CL 18:2_14:0_16:1_18:1

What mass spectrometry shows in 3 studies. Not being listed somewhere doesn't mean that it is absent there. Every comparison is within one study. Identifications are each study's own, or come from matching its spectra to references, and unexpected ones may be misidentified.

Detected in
- A549 cells (Homo sapiens); 1 study
- LS174T cells (Homo sapiens); 1 study
- MIA PaCa-2 cells (Homo sapiens); 1 study
- liver (Mus musculus); 1 study